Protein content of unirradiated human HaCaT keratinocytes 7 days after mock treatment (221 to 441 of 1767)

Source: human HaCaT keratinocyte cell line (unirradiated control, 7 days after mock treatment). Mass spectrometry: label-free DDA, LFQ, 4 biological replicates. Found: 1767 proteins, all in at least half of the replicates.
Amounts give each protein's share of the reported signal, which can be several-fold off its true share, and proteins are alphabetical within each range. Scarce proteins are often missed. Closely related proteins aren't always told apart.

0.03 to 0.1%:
Very long-chain specific acyl-CoA dehydrogenase, mitochondrial (ACADVL); Acetyl-CoA acetyltransferase, mitochondrial (ACAT1); Anterior gradient protein 2 homolog (AGR2); Protein AHNAK2 (AHNAK2); Adenylate kinase isoenzyme 1 (AK1); Aldo-keto reductase family 1 member A1 (AKR1A1); Aldo-keto reductase family 1 member B1 (AKR1B1); Aldo-keto reductase family 1 member C2 (AKR1C2); Alpha-aminoadipic semialdehyde dehydrogenase (ALDH7A1); Annexin A11 (ANXA11); Annexin A4 (ANXA4); DNA repair nuclease/redox regulator APEX1 (APEX1); Adenine phosphoribosyltransferase (APRT); Rho GDP-dissociation inhibitor 1 (ARHGDIA).
Sodium/potassium-transporting ATPase subunit alpha-1 (ATP1A1); ATP synthase F(1) complex subunit gamma, mitochondrial (ATP5F1C); ATP synthase peripheral stalk subunit d, mitochondrial (ATP5PD); ATP synthase peripheral stalk subunit F6, mitochondrial (ATP5PF); V-type proton ATPase catalytic subunit A (ATP6V1A); Barrier-to-autointegration factor (BANF1); Complement component 1 Q subcomponent-binding protein, mitochondrial (C1QBP); Macrophage-capping protein (CAPG); Calpain-1 catalytic subunit (CAPN1); F-actin-capping protein subunit alpha-1 (CAPZA1); F-actin-capping protein subunit beta (CAPZB); Calpastatin (CAST); Catalase (CAT); Chromobox protein homolog 3 (CBX3).
T-complex protein 1 subunit beta (CCT2); T-complex protein 1 subunit gamma (CCT3); T-complex protein 1 subunit delta (CCT4); T-complex protein 1 subunit epsilon (CCT5); T-complex protein 1 subunit zeta (CCT6A); T-complex protein 1 subunit eta (CCT7); CD44 antigen (CD44); Cadherin-1 (CDH1); Catechol O-methyltransferase (COMT); Coatomer subunit epsilon (COPE); Coronin-1B (CORO1B); Coactosin-like protein (COTL1); Cytochrome c oxidase subunit 4 isoform 1, mitochondrial (COX4I1); Cytochrome c oxidase subunit 5B, mitochondrial (COX5B).
Cytochrome c oxidase subunit 6A1, mitochondrial (COX6A1); Cytochrome c oxidase subunit 6B1 (COX6B1); Cytochrome c oxidase subunit 7A2, mitochondrial (COX7A2); Cellular retinoic acid-binding protein 2 (CRABP2); Cysteine-rich protein 2 (CRIP2); Citrate synthase, mitochondrial (CS); Catenin alpha-1 (CTNNA1); Catenin beta-1 (CTNNB1); Catenin delta-1 (CTNND1); Cathepsin B (CTSB); Pro-cathepsin H (CTSH); Src substrate cortactin (CTTN); Cytochrome c (CYCS); DAZ-associated protein 1 (DAZAP1).
DNA damage-binding protein 1 (DDB1); D-dopachrome decarboxylase (DDT/DDTL); ATP-dependent RNA helicase DDX1 (DDX1); Probable ATP-dependent RNA helicase DDX17 (DDX17); ATP-dependent RNA helicase A (DHX9); Dihydrolipoyl dehydrogenase, mitochondrial (DLD); Enoyl-CoA hydratase, mitochondrial (ECHS1); Elongation factor 1-alpha 2 (EEF1A2); Elongation factor 1-beta (EEF1B2); Eukaryotic translation initiation factor 4H (EIF4H); Band 4.1-like protein 1 (EPB41L1); Enhancer of rudimentary homolog (ERH); Endoplasmic reticulum resident protein 44 (ERP44); S-formylglutathione hydrolase (ESD).
Electron transfer flavoprotein subunit alpha, mitochondrial (ETFA); RNA-binding protein EWS (EWSR1); Fatty acid synthase (FASN); rRNA 2'-O-methyltransferase fibrillarin (FBL); Fructose-1,6-bisphosphatase 1 (FBP1); Filamin-A (FLNA); RNA-binding protein FUS (FUS); Neutral alpha-glucosidase AB (GANAB); Glycine--tRNA ligase (GARS1); Rab GDP dissociation inhibitor beta (GDI2); Glutaredoxin-3 (GLRX3); Guanine nucleotide-binding protein G(I)/G(S)/G(T) subunit beta-2 (GNB2); Aspartate aminotransferase, cytoplasmic (GOT1); Glutathione S-transferase omega-1 (GSTO1).
Histone H1.5 (H1-5); Histone H2A.V (H2AZ2/H2AZ1); Hydroxyacyl-coenzyme A dehydrogenase, mitochondrial (HADH); Adenosine 5'-monophosphoramidase HINT1 (HINT1); HLA class I histocompatibility antigen, A alpha chain (HLA-A); HLA class I histocompatibility antigen, B alpha chain (HLA-B); Heterogeneous nuclear ribonucleoprotein D-like (HNRNPDL); Heterogeneous nuclear ribonucleoprotein H2 (HNRNPH2); Heterogeneous nuclear ribonucleoprotein R (HNRNPR); Putative heat shock protein HSP 90-beta 2 (HSP90AB2P); Stress-70 protein, mitochondrial (HSPA9); Isocitrate dehydrogenase [NAD] subunit alpha, mitochondrial (IDH3A); Gamma-interferon-inducible protein 16 (IFI16); Interleukin-18 (IL18).
Interleukin enhancer-binding factor 2 (ILF2); Interleukin enhancer-binding factor 3 (ILF3); Ras GTPase-activating-like protein IQGAP1 (IQGAP1); Integrin alpha-6 (ITGA6); Integrin beta-4 (ITGB4); KH domain-containing, RNA-binding, signal transduction-associated protein 1 (KHDRBS1); Far upstream element-binding protein 2 (KHSRP); Importin subunit beta-1 (KPNB1); Keratin, type I cytoskeletal 10 (KRT10); Keratin, type I cytoskeletal 18 (KRT18); L-lactate dehydrogenase B chain (LDHB); Galectin-1 (LGALS1); Galectin-3 (LGALS3); Galectin-7 (LGALS7).
Lamin-B1 (LMNB1); Acyl-protein thioesterase 2 (LYPLA2); Myristoylated alanine-rich C-kinase substrate (MARCKS); Large ribosomal subunit protein bL12m (MRPL12); Cytochrome c oxidase subunit 2 (MT-CO2); Myotrophin (MTPN); Myosin regulatory light chain 12A (MYL12A/MYL12B/MYL9); Nascent polypeptide-associated complex subunit alpha, muscle-specific form (NACA); Nicotinamide phosphoribosyltransferase (NAMPT); N-acetylneuraminate-9-phosphate synthase (NANS); Asparagine--tRNA ligase, cytoplasmic (NARS1); NADH dehydrogenase [ubiquinone] 1 alpha subcomplex subunit 5 (NDUFA5); Protein Niban 2 (NIBAN2); Omega-amidase NIT2 (NIT2).
Nucleoside diphosphate kinase B (NME2); NSFL1 cofactor p47 (NSFL1C); Protein disulfide-isomerase (P4HB); Polyadenylate-binding protein 1 (PABPC1/PABPC3); Poly [ADP-ribose] polymerase 1 (PARP1); Programmed cell death protein 4 (PDCD4); 6-phosphogluconate dehydrogenase, decarboxylating (PGD); 6-phosphogluconolactonase (PGLS); Prohibitin-2 (PHB2); Pirin (PIR); Plakophilin-1 (PKP1); Plectin (PLEC); Perilipin-3 (PLIN3); Serine/threonine-protein phosphatase 2A 65 kDa regulatory subunit A alpha isoform (PPP2R1A).
Peroxiredoxin-2 (PRDX2); Thioredoxin-dependent peroxide reductase, mitochondrial (PRDX3); Glucosidase 2 subunit beta (PRKCSH); Pre-mRNA-processing factor 19 (PRPF19); Proteasome subunit alpha type-4 (PSMA4); Proteasome subunit alpha type-6 (PSMA6); Proteasome subunit alpha type-7 (PSMA7); Proteasome subunit beta type-1 (PSMB1); Proteasome subunit beta type-6 (PSMB6); Proteasome subunit beta type-7 (PSMB7); Prostaglandin E synthase 2 (PTGES2); Prostaglandin E synthase 3 (PTGES3); Glycogen phosphorylase, liver form (PYGL); UV excision repair protein RAD23 homolog B (RAD23B).
RNA-binding protein Raly (RALY); Histone-binding protein RBBP4 (RBBP4); RNA-binding motif protein, X chromosome (RBMX); Reticulocalbin-1 (RCN1); Transforming protein RhoA (RHOA); E3 ubiquitin-protein ligase RNF213 (RNF213); Aminopeptidase B (RNPEP); Large ribosomal subunit protein uL5 (RPL11); Large ribosomal subunit protein uL11 (RPL12); Large ribosomal subunit protein eL18 (RPL18); Large ribosomal subunit protein eL21 (RPL21); Large ribosomal subunit protein uL23 (RPL23A); Large ribosomal subunit protein eL27 (RPL27); Large ribosomal subunit protein uL15 (RPL27A).
Large ribosomal subunit protein uL3 (RPL3); Large ribosomal subunit protein eL30 (RPL30); Large ribosomal subunit protein eL32 (RPL32); Large ribosomal subunit protein eL6 (RPL6); Large ribosomal subunit protein uL30 (RPL7); Large ribosomal subunit protein uL6 (RPL9); Large ribosomal subunit protein uL10 (RPLP0/RPLP0P6); Small ribosomal subunit protein uS19 (RPS15); Small ribosomal subunit protein uS8 (RPS15A); Small ribosomal subunit protein uS9 (RPS16); Small ribosomal subunit protein eS19 (RPS19); Small ribosomal subunit protein uS10 (RPS20); Small ribosomal subunit protein eS21 (RPS21); Small ribosomal subunit protein eS24 (RPS24).
Small ribosomal subunit protein eS27 (RPS27/RPS27L); Small ribosomal subunit protein eS28 (RPS28); Small ribosomal subunit protein uS3 (RPS3); Small ribosomal subunit protein eS1 (RPS3A); Small ribosomal subunit protein uS7 (RPS5); Small ribosomal subunit protein eS8 (RPS8); Protein S100-A14 (S100A14); Protein S100-A16 (S100A16); Protein S100-A9 (S100A9); Septin-7 (SEPTIN7); Serpin B13 (SERPINB13); Plasminogen activator inhibitor 2 (SERPINB2); SH3 domain-binding glutamic acid-rich-like protein 3 (SH3BGRL3); Small nuclear ribonucleoprotein Sm D3 (SNRPD3).
NHP2-like protein 1 (SNU13); Superoxide dismutase [Mn], mitochondrial (SOD2); Signal recognition particle 14 kDa protein (SRP14); Serine/arginine-rich splicing factor 1 (SRSF1); Serine/arginine-rich splicing factor 7 (SRSF7); Lupus La protein (SSB); Single-stranded DNA-binding protein, mitochondrial (SSBP1); Hsc70-interacting protein (ST13/ST13P5); Stress-induced-phosphoprotein 1 (STIP1); Activated RNA polymerase II transcriptional coactivator p15 (SUB1); Small ubiquitin-related modifier 2 (SUMO2/SUMO3/SUMO4); Heterogeneous nuclear ribonucleoprotein Q (SYNCRIP); TATA-binding protein-associated factor 2N (TAF15); T-complex protein 1 subunit alpha (TCP1).
Tumor protein D54 (TPD52L2); Transcription intermediary factor 1-beta (TRIM28); Tubulin alpha-1C chain (TUBA1C); Tubulin alpha-4A chain (TUBA4A); Thioredoxin domain-containing protein 17 (TXNDC17); Splicing factor U2AF 65 kDa subunit (U2AF2); Cytochrome b-c1 complex subunit 1, mitochondrial (UQCRC1); Vinculin (VCL); Tryptophan--tRNA ligase, cytoplasmic (WARS1); Exportin-1 (XPO1); Y-box-binding protein 3 (YBX3).